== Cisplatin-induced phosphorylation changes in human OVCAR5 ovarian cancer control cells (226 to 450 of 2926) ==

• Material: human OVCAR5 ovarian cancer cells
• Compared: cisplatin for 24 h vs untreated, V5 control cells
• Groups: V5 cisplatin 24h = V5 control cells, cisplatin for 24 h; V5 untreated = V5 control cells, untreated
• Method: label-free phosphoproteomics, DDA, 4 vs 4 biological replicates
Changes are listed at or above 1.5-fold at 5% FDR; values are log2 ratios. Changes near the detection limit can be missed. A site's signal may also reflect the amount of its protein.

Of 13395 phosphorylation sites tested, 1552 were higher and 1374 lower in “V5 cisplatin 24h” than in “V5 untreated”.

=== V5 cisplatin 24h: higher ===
RIF1 S1693 (Telomere-associated protein RIF1) [Q5UIP0]: +2.4, 4/4 agree, q=0.006; LARP7 S261 (La-related protein 7) [Q4G0J3]: +2.4, 4/4 agree, q=0.03; EML4 S144 (Echinoderm microtubule-associated protein-like 4) [Q9HC35]: +2.4, 4/4 agree, q=0.007; LEO1 T629 (RNA polymerase-associated protein LEO1) [Q8WVC0]: +2.4, 4/4 agree, q=0.01; CALCOCO1 S563 (Calcium-binding and coiled-coil domain-containing protein 1) [Q9P1Z2]: +2.3, 2/2 agree, q=0.01; WASHC2C S288 (WASH complex subunit 2C) [Q9Y4E1]: +2.3, 2/2 agree, q=0.03; GATAD2A S107 (Transcriptional repressor p66-alpha) [Q86YP4]: +2.3, 4/4 agree, q=0.01; CLN3 S14 (Battenin) [Q13286]: +2.3, 4/4 agree, q=0.01; KIF4A S810 (Chromosome-associated kinesin KIF4A) [O95239]: +2.3, 4/4 agree, q=0.02; ACIN1 S898 (Apoptotic chromatin condensation inducer in the nucleus) [Q9UKV3]: +2.3, 4/4 agree, q=0.005.
ATN1 S79 (Atrophin-1) [P54259]: +2.3, 2/2 agree, q=0.009; CEP192 S1755 (Centrosomal protein of 192 kDa) [Q8TEP8]: +2.3, 2/2 agree, q=0.01; UBAP2L S609 (Ubiquitin-associated protein 2-like) [Q14157]: +2.3, 4/4 agree, q=0.05; SRSF7 S231 (Serine/arginine-rich splicing factor 7) [Q16629]: +2.3, 4/4 agree, q=0.01; SRRM2 T2329 (Serine/arginine repetitive matrix protein 2) [Q9UQ35]: +2.3, 4/4 agree, q=0.01; RBM15 S257 and/or S259 (RNA-binding protein 15) [Q96T37]: +2.3, 3/3 agree, q=0.008; YTHDC1 S122 (YTH domain-containing protein 1) [Q96MU7]: +2.3, 4/4 agree, q=0.04; NHERF1 S294 (Na(+)/H(+) exchange regulatory cofactor NHE-RF1) [O14745]: +2.3, 4/4 agree, q=0.01; ZC3H15 S381 (Zinc finger CCCH domain-containing protein 15) [Q8WU90]: +2.3, 2/2 agree, q=0.009; SRCAP T572 (Helicase SRCAP) [Q6ZRS2]: +2.3, 4/4 agree, q=0.007.
SRSF2 S206 (Serine/arginine-rich splicing factor 2) [Q01130]: +2.3, 4/4 agree, q=0.005; ITPRID2 S1165 (Protein ITPRID2) [P28290]: +2.3, 4/4 agree, q=0.01; CHD3 S1549 (Chromodomain-helicase-DNA-binding protein 3) [Q12873]: +2.3, 4/4 agree, q=0.01; EEF2K S470 (Eukaryotic elongation factor 2 kinase) [O00418]: +2.3, 4/4 agree, q=0.01; HNRNPC S238 (Heterogeneous nuclear ribonucleoproteins C1/C2) [P07910]: +2.2, 3/3 agree, q=0.03; NUP153 S619 (Nuclear pore complex protein Nup153) [P49790]: +2.2, 4/4 agree, q=0.007; MSH6 S254 (DNA mismatch repair protein Msh6) [P52701]: +2.2, 4/4 agree, q=0.01; ATF7IP S496 (Activating transcription factor 7-interacting protein 1) [Q6VMQ6]: +2.2, 2/2 agree, q=0.03; CHD2 S1373 (Chromodomain-helicase-DNA-binding protein 2) [O14647]: +2.2, 4/4 agree, q=0.02; TAOK3 S324 (Serine/threonine-protein kinase TAO3) [Q9H2K8]: +2.2, 4/4 agree, q=0.01.
ZC3H11A S758 (Zinc finger CCCH domain-containing protein 11A) [O75152]: +2.2, 4/4 agree, q=0.02; SRCAP S568 (Helicase SRCAP) [Q6ZRS2]: +2.2, 4/4 agree, q=0.005; TMPO S168 (Lamina-associated polypeptide 2, isoform alpha) [P42166]: +2.2, 4/4 agree, q=0.009; SRRM1 T872 (Serine/arginine repetitive matrix protein 1) [Q8IYB3]: +2.2, 4/4 agree, q=0.007; PRP4K S32 (Serine/threonine-protein kinase PRP4 homolog) [Q13523]: +2.2, 4/4 agree, q=0.008; ZC3HC1 S411 (Zinc finger C3HC-type protein 1) [Q86WB0]: +2.2, 4/4 agree, q=0.02; LSR S530 (Lipolysis-stimulated lipoprotein receptor) [Q86X29]: +2.2, 4/4 agree, q=0.009; INCENP S312 (Inner centromere protein) [Q9NQS7]: +2.2, 4/4 agree, q=0.03; EPS8L2 S2 (Epidermal growth factor receptor kinase substrate 8-like protein 2) [Q9H6S3]: +2.2, 4/4 agree, q=0.04; PPP2R5A S42 (Serine/threonine-protein phosphatase 2A 56 kDa regulatory subunit alpha isoform) [Q15172]: +2.2, 4/4 agree, q=0.005.
GEMIN5 S778 (Gem-associated protein 5) [Q8TEQ6]: +2.1, 4/4 agree, q=0.02; CANX S554 (Calnexin) [P27824]: +2.1, 4/4 agree, q=0.01; CDCA5 T111 (Sororin) [Q96FF9]: +2.1, 4/4 agree, q=0.02; TAF2 S1196 (Transcription initiation factor TFIID subunit 2) [Q6P1X5]: +2.1, 4/4 agree, q=0.02; HSPH1 S557 (Heat shock protein 105 kDa) [Q92598]: +2.1, 4/4 agree, q=0.007; DTNBP1 S316 (Dysbindin) [Q96EV8]: +2.1, 4/4 agree, q=0.005; ACIN1 S386 and/or S388 (Apoptotic chromatin condensation inducer in the nucleus) [Q9UKV3]: +2.1, 4/4 agree, q=0.02; PDXDC1 S724 (Pyridoxal-dependent decarboxylase domain-containing protein 1) [Q6P996]: +2.1, 4/4 agree, q=0.01; THRAP3 S310 (Thyroid hormone receptor-associated protein 3) [Q9Y2W1]: +2.1, 2/2 agree, q=0.03; SON S1950 (Protein SON) [P18583]: +2.1, 4/4 agree, q=0.01.
TAF2 S1198 (Transcription initiation factor TFIID subunit 2) [Q6P1X5]: +2.1, 4/4 agree, q=0.007; TBC1D23 S469 (TBC1 domain family member 23) [Q9NUY8]: +2.1, 2/2 agree, q=0.02; PSIP1 T122 (PC4 and SFRS1-interacting protein) [O75475]: +2.1, 2/2 agree, q=0.02; CIC S666 (Protein capicua homolog) [Q96RK0]: +2.1, 4/4 agree, q=0.02; CMTR1 S51 (Cap-specific mRNA (nucleoside-2'-O-)-methyltransferase 1) [Q8N1G2]: +2.1, 4/4 agree, q=0.03; EIF5B T301 (Eukaryotic translation initiation factor 5B) [O60841]: +2.1, 4/4 agree, q=0.04.

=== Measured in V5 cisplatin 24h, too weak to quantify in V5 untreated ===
TAF12 T43 (Transcription initiation factor TFIID subunit 12) [Q16514]: 4/4 replicates; SSH3 S85 (Protein phosphatase Slingshot homolog 3) [Q8TE77]: 4/4 replicates; PLPP6 S63 (Polyisoprenoid diphosphate/phosphate phosphohydrolase PLPP6) [Q8IY26]: 4/4 replicates; PLEKHM3 S132 (Pleckstrin homology domain-containing family M member 3) [Q6ZWE6]: 4/4 replicates; TCEA1 S97 (Transcription elongation factor A protein 1) [P23193]: 4/4 replicates; EPB41L1 S648 (Band 4.1-like protein 1) [Q9H4G0]: 4/4 replicates; DMXL1 S436 (DmX-like protein 1) [Q9Y485]: 4/4 replicates; RPAP3 S116 (RNA polymerase II-associated protein 3) [Q9H6T3]: 4/4 replicates; SASH1 S1031 (SAM and SH3 domain-containing protein 1) [O94885]: 4/4 replicates; CSNK1G3 T29 (Casein kinase I isoform gamma-3) [Q9Y6M4]: 4/4 replicates; RPA2 S174 (Replication protein A 32 kDa subunit) [P15927]: 4/4 replicates; TCP11L2 S50 (T-complex protein 11-like protein 2) [Q8N4U5]: 4/4 replicates; FRMD4B S604 (FERM domain-containing protein 4B) [Q9Y2L6]: 4/4 replicates; ATF7IP T118 (Activating transcription factor 7-interacting protein 1) [Q6VMQ6]: 4/4 replicates; SOX9 S223 (Transcription factor SOX-9) [P48436]: 4/4 replicates; ZMYND11 S421 (Zinc finger MYND domain-containing protein 11) [Q15326]: 4/4 replicates; AFDN T1334 (Afadin) [P55196]: 4/4 replicates.
TGFBR2 S548 and/or S551 (TGF-beta receptor type-2) [P37173]: 4/4 replicates; NFIB S276 (Nuclear factor 1) [O00712]: 4/4 replicates; PTK2 S843 (Focal adhesion kinase 1) [Q05397]: 4/4 replicates; BARD1 S184 (BRCA1-associated RING domain protein 1) [Q99728]: 4/4 replicates; SRRM2 T856 (Serine/arginine repetitive matrix protein 2) [Q9UQ35]: 4/4 replicates; RAB11FIP1 S343 (Rab11 family-interacting protein 1) [Q6WKZ4]: 4/4 replicates; CHD2 S1369 (Chromodomain-helicase-DNA-binding protein 2) [O14647]: 4/4 replicates; ZFPM1 S668 (Zinc finger protein ZFPM1) [Q8IX07]: 4/4 replicates; TJP3 S378 (Tight junction protein ZO-3) [O95049]: 4/4 replicates; MARCKS T120 (Myristoylated alanine-rich C-kinase substrate) [P29966]: 4/4 replicates; EPB41L1 S44 (Band 4.1-like protein 1) [Q9H4G0]: 4/4 replicates; CREBBP S976 (CREB-binding protein) [Q92793]: 4/4 replicates; CENPF S3054 (Centromere protein F) [P49454]: 4/4 replicates; SCAF11 S338 (Protein SCAF11) [Q99590]: 4/4 replicates; GTF3C1 S1865 (General transcription factor 3C polypeptide 1) [Q12789]: 4/4 replicates; CDC25C S15 (M-phase inducer phosphatase 3) [P30307]: 4/4 replicates; TP53BP2 S673 (Apoptosis-stimulating of p53 protein 2) [Q13625]: 4/4 replicates.
LARP4B S498 (La-related protein 4B) [Q92615]: 4/4 replicates; CDK13 S397 (Cyclin-dependent kinase 13) [Q14004]: 4/4 replicates; ARID4A S1140 and/or S1145 (AT-rich interactive domain-containing protein 4A) [P29374]: 4/4 replicates; AFF4 S491 (AF4/FMR2 family member 4) [Q9UHB7]: 4/4 replicates; EXPH5 S604 (Exophilin-5) [Q8NEV8]: 4/4 replicates; SRRM2 T2302 (Serine/arginine repetitive matrix protein 2) [Q9UQ35]: 4/4 replicates; CDK12 T1246 (Cyclin-dependent kinase 12) [Q9NYV4]: 4/4 replicates; YTHDC2 S1267 (3'-5' RNA helicase YTHDC2) [Q9H6S0]: 4/4 replicates; BCLAF1 S753 (Bcl-2-associated transcription factor 1) [Q9NYF8]: 4/4 replicates; CHTF18 S74 (Chromosome transmission fidelity protein 18 homolog) [Q8WVB6]: 4/4 replicates; NEO1 S1299 (Neogenin) [Q92859]: 4/4 replicates; IQCE S130 (IQ domain-containing protein E) [Q6IPM2]: 4/4 replicates; PIMREG S135 (Protein PIMREG) [Q9BSJ6]: 4/4 replicates; EIF4EBP3 T32 (Eukaryotic translation initiation factor 4E-binding protein 3) [O60516]: 4/4 replicates; PAPOLG T654 (Poly(A) polymerase gamma) [Q9BWT3]: 4/4 replicates; MORC2 S739 (ATPase MORC2) [Q9Y6X9]: 4/4 replicates; SMARCAD1 S211 (SWI/SNF-related matrix-associated actin-dependent regulator of chromatin subfamily A containing DEAD/H box 1) [Q9H4L7]: 4/4 replicates.
ULK1 T717 (Serine/threonine-protein kinase ULK1) [O75385]: 4/4 replicates; NUP107 T46 (Nuclear pore complex protein Nup107) [P57740]: 4/4 replicates; THSD1 S458 (Thrombospondin type-1 domain-containing protein 1) [Q9NS62]: 4/4 replicates; TMPO S362 (Lamina-associated polypeptide 2, isoforms beta/gamma) [P42167]: 4/4 replicates; THOC2 T1385 and/or S1393 (THO complex subunit 2) [Q8NI27]: 4/4 replicates.

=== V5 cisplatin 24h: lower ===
AHNAK S1068 (Neuroblast differentiation-associated protein AHNAK) [Q09666]: -2.1, 4/4 agree, q=0.006; SCAMP3 S32 (Secretory carrier-associated membrane protein 3) [O14828]: -2.0, 4/4 agree, q=0.01; AKAP12 S286 (A-kinase anchor protein 12) [Q02952]: -2.0, 2/2 agree, q=0.006; TSC2 S1132 (Tuberin) [P49815]: -2.0, 4/4 agree, q=0.008; SLC19A1 S485 (Reduced folate transporter) [P41440]: -2.0, 4/4 agree, q=0.008; IVNS1ABP S338 (Influenza virus NS1A-binding protein) [Q9Y6Y0]: -2.0, 3/3 agree, q=0.007; CCNH T315 (Cyclin-H) [P51946]: -2.0, 2/2 agree, q=0.01; NCL T84 (Nucleolin) [P19338]: -2.0, 4/4 agree, q=0.03; USP42 S1166 (Ubiquitin carboxyl-terminal hydrolase 42) [Q9H9J4]: -2.0, 4/4 agree, q=0.04; PLCD3 S105 (1-phosphatidylinositol 4,5-bisphosphate phosphodiesterase delta-3) [Q8N3E9]: -2.0, 2/2 agree, q=0.01; CDC42EP3 S108 (Cdc42 effector protein 3) [Q9UKI2]: -2.0, 4/4 agree, q=0.01; PML S480 (Protein PML) [P29590]: -2.0, 3/3 agree, q=0.04; TP53BP1 S316 (TP53-binding protein 1) [Q12888]: -2.0, 3/3 agree, q=0.01; SLC39A10 S539 (Zinc transporter ZIP10) [Q9ULF5]: -1.9, 4/4 agree, q=0.03; RPS6KB1 S394 (Ribosomal protein S6 kinase beta-1) [P23443]: -1.9, 3/3 agree, q=0.008; ITGB4 S809 (Integrin beta-4) [P16144]: -1.9, 4/4 agree, q=0.01; AHNAK S5400 (Neuroblast differentiation-associated protein AHNAK) [Q09666]: -1.9, 4/4 agree, q=0.01; ESF1 S735 (ESF1 homolog) [Q9H501]: -1.9, 4/4 agree, q=0.007.
NSD2 S177 (Histone-lysine N-methyltransferase NSD2) [O96028]: -1.9, 3/3 agree, q=0.01; RPS27 S78 (Small ribosomal subunit protein eS27) [P42677]: -1.9, 4/4 agree, q=0.009; ABCF3 S83 (ATP-binding cassette sub-family F member 3) [Q9NUQ8]: -1.9, 3/3 agree, q=0.009; SLC4A7 S55 (Sodium bicarbonate cotransporter 3) [Q9Y6M7]: -1.9, 2/2 agree, q=0.01; SUV39H1 S391 (Histone-lysine N-methyltransferase SUV39H1) [O43463]: -1.9, 2/2 agree, q=0.05; AKAP12 S381 (A-kinase anchor protein 12) [Q02952]: -1.9, 4/4 agree, q=0.006; CAMK2G T287 (Calcium/calmodulin-dependent protein kinase type II subunit gamma) [Q13555]: -1.9, 2/2 agree, q=0.02; DCBLD2 S600 (Discoidin, CUB and LCCL domain-containing protein 2) [Q96PD2]: -1.9, 4/4 agree, q=0.005; SCRIB S35 (Protein scribble homolog) [Q14160]: -1.8, 2/2 agree, q=0.02; NCL S563 (Nucleolin) [P19338]: -1.8, 4/4 agree, q=0.02; ACIN1 S865 (Apoptotic chromatin condensation inducer in the nucleus) [Q9UKV3]: -1.8, 2/2 agree, q=0.02; ARFIP1 S39 (Arfaptin-1) [P53367]: -1.8, 4/4 agree, q=0.03; TEX2 S732 (Testis-expressed protein 2) [Q8IWB9]: -1.8, 3/3 agree, q=0.02; MED1 S684 (Mediator of RNA polymerase II transcription subunit 1) [Q15648]: -1.8, 3/3 agree, q=0.05; TJP2 S702 (Tight junction protein 2) [Q9UDY2]: -1.8, 4/4 agree, q=0.01; HMGB1 S35 (High mobility group protein B1) [P09429]: -1.8, 3/3 agree, q=0.02; AEBP2 S390 (Zinc finger protein AEBP2) [Q6ZN18]: -1.8, 2/2 agree, q=0.01; MISP S675 (Mitotic interactor and substrate of PLK1) [Q8IVT2]: -1.8, 3/3 agree, q=0.03.
CARHSP1 T13 (Calcium-regulated heat-stable protein 1) [Q9Y2V2]: -1.8, 4/4 agree, q=0.009; LRATD2 S12 (Protein LRATD2) [Q96KN1]: -1.8, 2/2 agree, q=0.04; CEBPZ S973 (CCAAT/enhancer-binding protein zeta) [Q03701]: -1.8, 3/3 agree, q=0.02; TPD52L1 S149 (Tumor protein D53) [Q16890]: -1.8, 4/4 agree, q=0.006; RHPN2 S598 (Rhophilin-2) [Q8IUC4]: -1.8, 3/3 agree, q=0.02; AKAP12 S371 (A-kinase anchor protein 12) [Q02952]: -1.8, 2/2 agree, q=0.01; TCOF1 T1270 (Treacle protein) [Q13428]: -1.8, 4/4 agree, q=0.05; AHNAK S5620 (Neuroblast differentiation-associated protein AHNAK) [Q09666]: -1.8, 3/3 agree, q=0.03; ASAP1 S910 (Arf-GAP with SH3 domain, ANK repeat and PH domain-containing protein 1) [Q9ULH1]: -1.8, 2/2 agree, q=0.02; ACIN1 S863 (Apoptotic chromatin condensation inducer in the nucleus) [Q9UKV3]: -1.8, 4/4 agree, q=0.007; CCS S267 (Copper chaperone for superoxide dismutase) [O14618]: -1.8, 2/2 agree, q=0.02; ZC3H7B S399 (Zinc finger CCCH domain-containing protein 7B) [Q9UGR2]: -1.8, 2/2 agree, q=0.03; RBM17 S169 (Splicing factor 45) [Q96I25]: -1.8, 4/4 agree, q=0.005; DDX28 S524 (Probable ATP-dependent RNA helicase DDX28) [Q9NUL7]: -1.8, 4/4 agree, q=0.01; CDCA7L S261 (Cell division cycle-associated 7-like protein) [Q96GN5]: -1.8, 4/4 agree, q=0.005; PLEC S4382 (Plectin) [Q15149]: -1.8, 4/4 agree, q=0.007; ARFIP2 T76 (Arfaptin-2) [P53365]: -1.7, 4/4 agree, q=0.04; THRAP3 S672 (Thyroid hormone receptor-associated protein 3) [Q9Y2W1]: -1.7, 3/3 agree, q=0.01.
FLNB S2107 (Filamin-B) [O75369]: -1.7, 3/3 agree, q=0.01; DLG1 S158 (Disks large homolog 1) [Q12959]: -1.7, 4/4 agree, q=0.008.

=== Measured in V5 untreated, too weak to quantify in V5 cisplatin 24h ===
TCF20 T1671 (Transcription factor 20) [Q9UGU0]: 4/4 replicates; DCAF15 S50 (DDB1- and CUL4-associated factor 15) [Q66K64]: 4/4 replicates; MTA1 S639 (Metastasis-associated protein MTA1) [Q13330]: 4/4 replicates; MFAP1 T267 (Microfibrillar-associated protein 1) [P55081]: 4/4 replicates; EMD S87 (Emerin) [P50402]: 4/4 replicates; LYAR S276 (Cell growth-regulating nucleolar protein) [Q9NX58]: 4/4 replicates; GPRC5A S345 (Retinoic acid-induced protein 3) [Q8NFJ5]: 4/4 replicates; MAPT S579 (Microtubule-associated protein tau) [P10636]: 4/4 replicates; CHTOP T242 (Chromatin target of PRMT1 protein) [Q9Y3Y2]: 4/4 replicates; FUBP1 S99 (Far upstream element-binding protein 1) [Q96AE4]: 4/4 replicates; VAMP5 S48 (Vesicle-associated membrane protein 5) [O95183]: 4/4 replicates; MAP4 S1145 (Microtubule-associated protein 4) [P27816]: 4/4 replicates; MOSPD2 S283 (Motile sperm domain-containing protein 2) [Q8NHP6]: 4/4 replicates; MED12 S635 (Mediator of RNA polymerase II transcription subunit 12) [Q93074]: 4/4 replicates; ASPSCR1 S502 (Tether containing UBX domain for GLUT4) [Q9BZE9]: 4/4 replicates; COPA S895 (Coatomer subunit alpha) [P53621]: 4/4 replicates; INF2 S359 (Inverted formin-2) [Q27J81]: 4/4 replicates; PEG10 S264 (Retrotransposon-derived protein PEG10) [Q86TG7]: 4/4 replicates; RGS3 S674 (Regulator of G-protein signaling 3) [P49796]: 4/4 replicates; ATG2B S497 (Autophagy-related protein 2 homolog B) [Q96BY7]: 4/4 replicates; EHMT1 S1048 (Histone-lysine N-methyltransferase EHMT1) [Q9H9B1]: 4/4 replicates; NOL8 S432 (Nucleolar protein 8) [Q76FK4]: 4/4 replicates; HOOK1 S235 (Protein Hook homolog 1) [Q9UJC3]: 4/4 replicates; FNIP1 S96 (Folliculin-interacting protein 1) [Q8TF40]: 4/4 replicates; SCAF11 S1122 (Protein SCAF11) [Q99590]: 4/4 replicates.
SUGP2 S315 (SURP and G-patch domain-containing protein 2) [Q8IX01]: 4/4 replicates; ZNF407 S994 (Zinc finger protein 407) [Q9C0G0]: 4/4 replicates; ZHX3 S899 (Zinc fingers and homeoboxes protein 3) [Q9H4I2]: 4/4 replicates; TP53BP1 S877 (TP53-binding protein 1) [Q12888]: 4/4 replicates; TJP1 T379 (Tight junction protein 1) [Q07157]: 4/4 replicates; HTT S1874 (Huntingtin) [P42858]: 4/4 replicates; MICALL1 T416 (MICAL-like protein 1) [Q8N3F8]: 4/4 replicates; COPS8 S175 (COP9 signalosome complex subunit 8) [Q99627]: 4/4 replicates; DAG1 T790 (Dystroglycan 1) [Q14118]: 4/4 replicates; GTSE1 S734 (G2 and S phase-expressed protein 1) [Q9NYZ3]: 4/4 replicates; GNB2 S2 (Guanine nucleotide-binding protein G(I)/G(S)/G(T) subunit beta-2) [P62879]: 4/4 replicates; MICAL3 S1677 ([F-actin]-monooxygenase MICAL3) [Q7RTP6]: 4/4 replicates; MAP3K20 S567 (Mitogen-activated protein kinase kinase kinase 20) [Q9NYL2]: 4/4 replicates; NAT10 S934 (RNA cytidine acetyltransferase) [Q9H0A0]: 4/4 replicates; GTF2E2 S61 (Transcription initiation factor IIE subunit beta) [P29084]: 4/4 replicates; RRP8 S80 (Ribosomal RNA-processing protein 8) [O43159]: 4/4 replicates; ZNF451 S838 (E3 SUMO-protein ligase ZNF451) [Q9Y4E5]: 4/4 replicates; USP28 S375 (Ubiquitin carboxyl-terminal hydrolase 28) [Q96RU2]: 4/4 replicates; TUT7 S172 (Terminal uridylyltransferase 7) [Q5VYS8]: 4/4 replicates; MAML2 S175 (Mastermind-like protein 2) [Q8IZL2]: 4/4 replicates; C2CD3 S1606 (C2 domain-containing protein 3) [Q4AC94]: 4/4 replicates; MICAL3 S1704 ([F-actin]-monooxygenase MICAL3) [Q7RTP6]: 4/4 replicates; LIMA1 S617 (LIM domain and actin-binding protein 1) [Q9UHB6]: 4/4 replicates; RBL2 S1059 (Retinoblastoma-like protein 2) [Q08999]: 4/4 replicates; SARG T456 (Specifically androgen-regulated gene protein) [Q9BW04]: 4/4 replicates.
SH2D5 S197 (SH2 domain-containing protein 5) [Q6ZV89]: 4/4 replicates; NRP1 S894 (Neuropilin-1) [O14786]: 4/4 replicates; MAP7D1 S410 (MAP7 domain-containing protein 1) [Q3KQU3]: 4/4 replicates; ZBTB18 S214 (Zinc finger and BTB domain-containing protein 18) [Q99592]: 4/4 replicates; CLIC1 S121 (Chloride intracellular channel protein 1) [O00299]: 4/4 replicates; OCLN S40 and/or S45 (Occludin) [Q16625]: 4/4 replicates; RFX5 S356 (DNA-binding protein RFX5) [P48382]: 4/4 replicates.